Mus musculus Slc39a1, Zinc transporter ZIP1

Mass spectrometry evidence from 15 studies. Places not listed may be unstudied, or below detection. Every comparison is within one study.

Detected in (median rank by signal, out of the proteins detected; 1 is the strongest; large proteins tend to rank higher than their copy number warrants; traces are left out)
* ML-1 cells	#3500 of 7000 (1 study)
* BV-2 cells	#4500 of 8100 (1 study)
* NIH-3T3 cells	#4400 of 6800 (1 study)
* pancreatic cancer cells	#4500 of 7100 (1 study)
* embryonic fibroblasts	#5200 of 8900 (2 studies, 4900 to 5500)

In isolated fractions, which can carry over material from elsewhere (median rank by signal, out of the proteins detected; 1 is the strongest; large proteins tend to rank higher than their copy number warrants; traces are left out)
* B16-F1R2 cells, extracellular vesicles	#410 of 1500 (1 study)
* B16-F1 cells, extracellular vesicles	#420 of 1500 (1 study)

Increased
* activated vs naive — primary B cells from mouse lymph nodes — quantified only in Activated control (n=3)
* Compound 27 Elovl1 inhibitor (7 days) vs vehicle — membrane fraction of bone marrow cells from INR leukemic mice co-cultured with bone marrow endothelial cells — 1.6-fold (n=3)
* HPRT1 DsiRNA lipid nanoparticles vs no lipid nanoparticles, LDLR knockout — liver of mice — 9.8-fold (n=3)
* C26 tumour-bearing cachexia vs PBS control, both vehicle-treated — liver of adult male CD2F1 mice — quantified only in cachexia vehicle (n=4)
* LPS vs untreated, in ROSA control knockout cells — RAW264.7-Dox-Cas9 mouse macrophage cells with Cas9 induced by doxycycline — 2.5-fold (n=3)

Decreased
* 4 weeks vs 1 week of age — kidney of C57BL/6J mice — 2-fold (n=10)
* Psmb7 knockout vs ROSA control knockout, both stimulated with LPS — RAW264.7-Dox-Cas9 mouse macrophage cells with Cas9 induced by doxycycline — 1.8-fold (n=3)

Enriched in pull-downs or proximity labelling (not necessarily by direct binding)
* LysoTag lysosome IP vs mock IP, wild-type VPS35 — anti-HA pull-downs from immortalized mouse embryonic fibroblasts — 45-fold (n=6)
* LysoTag lysosome IP vs mock IP, VPS35 D620N — anti-HA pull-downs from immortalized mouse embryonic fibroblasts — 25-fold (n=6)
* LysoTag lysosome IP vs mock IP — anti-HA pull-downs from homozygous VPS35 D620N knock-in mouse embryonic fibroblasts — 14-fold (n=6)

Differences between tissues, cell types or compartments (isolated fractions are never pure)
* MoVes vs small EVs — extracellular vesicles from mouse 4T1 breast cancer cells — 2-fold higher (n=3)
* MoVes vs large EVs — extracellular vesicles from mouse 4T1 breast cancer cells — 7.5-fold higher (n=3)